# OsJ_23539 Uncharacterized protein in Oryza sativa

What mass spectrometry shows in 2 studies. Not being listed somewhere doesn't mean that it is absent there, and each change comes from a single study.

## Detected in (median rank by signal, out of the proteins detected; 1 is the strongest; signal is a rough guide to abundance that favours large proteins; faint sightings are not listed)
leaf — no. 2400 of 7700 (2 studies, 1700 to 3100)
seed — no. 2700 of 6000 (1 study)

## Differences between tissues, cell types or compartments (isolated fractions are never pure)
seed vs leaf — Oryza sativa — 1.9-fold lower (n=3)